Homo sapiens COMMD3-BMI1 Polycomb complex protein BMI-1

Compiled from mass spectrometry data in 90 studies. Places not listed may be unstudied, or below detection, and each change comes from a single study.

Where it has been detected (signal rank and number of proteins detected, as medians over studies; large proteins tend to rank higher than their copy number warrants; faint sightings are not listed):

- MAST109 cells  rank 1200 of 8700 (1 study)
- Mast97 cells  rank 1300 of 8700 (1 study)
- KCNR cells  rank 1700 of 8700 (1 study)
- NALM-6 cells  rank 1800 of 8100 (1 study)
- A549-hACE2 cells  rank 1800 of 6700 (1 study)
- A549-hACE2 cells (Homo sapiens with Severe acute respiratory syndrome coronavirus 2)  rank 1800 of 6700 (1 study)
- MEL202 R625G-DEG cells  rank 2100 of 7900 (1 study)
- JeKo-1 cells  rank 1900 of 5500 (1 study)
- iPSC-derived astrocytes (Homo sapiens with JC polyomavirus)  rank 2200 of 7600 (1 study)
- MOLT-4 cells  rank 2200 of 6100 (1 study)
- synovial fibroblasts  rank 2200 of 6000 (1 study)
- SKOV3-IP1 cells  rank 2300 of 6300 (1 study)
- bone marrow mesenchymal stromal cells  rank 2300 of 5800 (1 study)
- pancreatic tumor  rank 2600 of 7600 (1 study)
- renal proximal tubular epithelial cells (Homo sapiens with BK polyomavirus)  rank 2600 of 7500 (1 study)
- giant cell tumor of bone cells  rank 2600 of 7000 (1 study)
- renal proximal tubular epithelial cells  rank 2700 of 7500 (1 study)
- BT-549 cells  rank 2100 of 4800 (1 study)
- thoracic aorta  rank 2600 of 6800 (1 study)
- HT-1080 cells  rank 2500 of 6500 (2 studies, 2200 to 2800)
- Ramos cells  rank 2600 of 6600 (1 study)
- urothelial cells  rank 2700 of 7500 (1 study)
- breast  rank 2700 of 7300 (1 study)
- OMM2.5 cells  rank 1900 of 3400 (1 study)
- A549-ACE2 cells (Homo sapiens with Severe acute respiratory syndrome coronavirus 2)  rank 2600 of 6300 (1 study)
- T-ALL cells  rank 2900 of 7500 (1 study)
- SUM159PT cells  rank 2900 of 7200 (1 study)
- A549-ACE2 cells  rank 2700 of 6300 (1 study)
- skin fibroblasts  rank 2800 of 6400 (2 studies, 1900 to 3600)
- iPSC-derived dopaminergic neurons  rank 3200 of 8800 (1 study)
- LM2 cells  rank 3000 of 7400 (1 study)
- U-87 MG cells  rank 3000 of 7400 (1 study)
- blood platelets  rank 2200 of 4100 (1 study)
- urothelial cells (Homo sapiens with BK polyomavirus)  rank 3000 of 7500 (1 study)
- HUVEC-CS cells  rank 2700 of 5900 (1 study)
- ARPE-19 cells  rank 3200 of 8300 (1 study)
- Hs 578T cells  rank 2700 of 5600 (2 studies, 2500 to 2800)
- KGN cells  rank 2300 of 4100 (1 study)
- K029A cells  rank 2900 of 6600 (1 study)
- HMC3 cells  rank 3300 of 8200 (1 study)
- breast tumor  rank 3000 of 6700 (1 study)
- kidney tubular epithelial cells  rank 3500 of 9200 (1 study)
- coronary artery smooth muscle cells  rank 2300 of 4000 (1 study)
- hESC-derived organoids  rank 3100 of 7200 (1 study)
- iPSC-derived retinal pigment epithelium  rank 3200 of 7600 (1 study)
- GAMG cells  rank 3200 of 7400 (1 study)
- HCT116 cells  rank 2900 of 6100 (8 studies, middle half 2500 to 3700)
- acute myeloid leukemia cells  rank 2400 of 4300 (1 study)
- T2 cells  rank 2600 of 4700 (1 study)
- Caco-2 cells (Homo sapiens with Severe acute respiratory syndrome coronavirus 2)  rank 2600 of 4900 (1 study)
- iPSC-derived cardiomyocytes  rank 4000 of 11000 (1 study)
- RKO cells  rank 3400 of 7400 (1 study)
- BT-20 cells  rank 3500 of 8100 (1 study)
- A375 cells  rank 3000 of 5700 (2 studies, 2600 to 3400)
- HBEC3-KT cells  rank 2700 of 4600 (1 study)
- RC-K8 cells  rank 3500 of 7800 (1 study)
- osteosarcoma cells  rank 3400 of 7100 (1 study)
- K562 cells  rank 3100 of 5900 (3 studies, 2500 to 3500)
- MCF-7 cells  rank 3600 of 7600 (6 studies, 2600 to 4200)
- AC16 cells (Homo sapiens with Severe acute respiratory syndrome coronavirus 2)  rank 2700 of 4400 (1 study)
- AML cells  rank 3100 of 5700 (1 study)
- bone marrow mesenchymal stem cells  rank 3500 of 7100 (1 study)
- ovarian tumor  rank 3600 of 7300 (1 study)
- SEM cells  rank 3800 of 8100 (1 study)
- foreskin fibroblasts  rank 4000 of 9000 (1 study)
- liver sinusoidal endothelial cells  rank 3500 of 6800 (1 study)
- granulosa cells  rank 2900 of 4600 (1 study)
- IMR-90 cells  rank 4000 of 8800 (1 study)
- PSN1 cells  rank 4100 of 8900 (1 study)
- SW480 cells  rank 4000 of 8500 (1 study)
- embryoid bodies  rank 3000 of 4700 (1 study)
- PC-3 cells  rank 3800 of 7500 (1 study)
- white matter  rank 3700 of 6900 (1 study)
- HaCaT cells  rank 4200 of 8400 (1 study)
- heart left ventricle  rank 3400 of 5500 (1 study)
- Ewing sarcoma cells  rank 3900 of 7300 (1 study)
- liver  rank 3300 of 5100 (1 study)
- cerebral organoids  rank 3400 of 5400 (1 study)
- osteoblasts  rank 4000 of 7100 (1 study)
- MV4-11 cells  rank 4100 of 7400 (1 study)
- 22Rv1 cells  rank 3500 of 5200 (1 study)
- U251 cells  rank 3600 of 5400 (1 study)
- HepG2 cells  rank 4300 of 7800 (1 study)
- embryonic stem cells  rank 4600 of 9000 (1 study)
- craniopharyngioma  rank 3500 of 5300 (1 study)
- SK-N-BE(2) cells  rank 4300 of 7600 (1 study)
- MDA-MB-468 cells  rank 4100 of 6700 (1 study)
- hepatic stellate cells  rank 4000 of 6400 (1 study)
- cervical squamous cell carcinoma cells  rank 4400 of 6300 (1 study)
- SW1463 cells  rank 5900 of 8600 (1 study)

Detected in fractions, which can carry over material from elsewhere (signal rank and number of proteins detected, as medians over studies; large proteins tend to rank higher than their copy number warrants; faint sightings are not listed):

- HEK293F cells, nucleus  rank 1200 of 5100 (1 study)

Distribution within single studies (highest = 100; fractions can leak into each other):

- MDA-MB-453 cells 100, BT-549 cells 78, SUM185PE cells 77, HCC1599 cells 60, down to HCC2157 cells 28
- foreskin fibroblasts 100, embryoid bodies 77, embryonic stem cells 49
- RCH-ACV cells 100, KOPN-8 cells 95, 697 cells 82, KARPAS-45 cells 81, down to MN-60 cells 27

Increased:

- 10-week cortical organoids differentiated from human induced pluripotent stem cells vs human induced pluripotent stem cells (UCLiOO017-A-1 line); cortical organoids (IDMA medium) vs undifferentiated iPSCs: quantified only in IDMA organoid (n=3)
- embryoid bodies differentiated from human HS980 embryonic stem cells vs human HS980 embryonic stem cells; embryoid body differentiation vs undifferentiated stem cells: 1.5× (n=3)
- human NGN3-inducible iPSC-derived neurons (NGN3m line) differentiated in culture; day 3 vs day 0 of doxycycline-induced NGN3 differentiation: 1.8× (n=3)
- human NGN3-inducible iPSC-derived neurons (NGN3m line) differentiated in culture; day 5 vs day 0 of doxycycline-induced NGN3 differentiation: 2× (n=3)
- human Ff-I01 iPSCs differentiated into hepatocyte-like cells in 2D culture; day 7 of differentiation vs day 0 iPSCs: 2.2× (n=3)
- human Ff-I01 iPSCs differentiated into hepatocyte-like cells in 2D culture; day 9 of differentiation vs day 0 iPSCs: 2× (n=3)
- human Ff-I01 iPSCs differentiated into hepatocyte-like cells in 2D culture; day 11 of differentiation vs day 0 iPSCs: 1.8× (n=3)

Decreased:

- primary B cells isolated from human peripheral blood and cultured; EBV infection (7 days) vs uninfected: 1.4× (n=3)
- primary B cells isolated from human peripheral blood and cultured; EBV infection (14 days) vs uninfected: 1.4× (n=3)
- cultured human cells; covalent PIN1 inhibitor CL41 vs DMSO: 1.6× (n=2)
- cultured human cells; covalent PIN1 inhibitor CL71 vs DMSO: 1.4× (n=2)
- human PC-3 prostate cancer cells; long-term zinc treatment vs untreated: 1.6× (n=3)

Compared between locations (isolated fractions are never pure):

- Homo sapiens CD4+ T cells; nucleus vs cytosol, resting cells: 4.5× higher (n=3)
- Homo sapiens; foreskin fibroblasts vs H9 embryonic stem cells: 1.4× higher (n=3)
- Homo sapiens; foreskin fibroblasts vs HS980 embryonic stem cells: 2× higher (n=3)
- Homo sapiens HEK293F cells; nuclear fraction vs cytoplasmic fraction: quantified only in nucleus input (n=4)
- Homo sapiens iPSC-derived cortical neurons; neurites vs somata, wild-type ZNF804A: 4.1× lower (n=5)

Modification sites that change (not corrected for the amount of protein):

- S459 phosphorylation (R4GMX3): human PANC-1 pancreatic carcinoma cells; vvDD-IL2 vaccinia virus infection vs mock: 1.9× higher (n=4)
- S459 phosphorylation (R4GMX3): human skin-derived mast cells cultured from skin; SCF (30 min) vs untreated: quantified only in SCF 30 min (n=3)
- S459 phosphorylation (R4GMX3): human skin-derived mast cells cultured from foreskin tissue; SCF (30 min) vs untreated: quantified only in SCF 30 min (n=3)
- S459 phosphorylation (R4GMX3): human pluripotent stem cells differentiating into cerebral organoids; 4 days vs 0 min of differentiation: 2.9× higher (n=4)
- S459 phosphorylation (R4GMX3): human pluripotent stem cells differentiating into cerebral organoids; 8 days vs 0 min of differentiation: 3.8× higher (n=4)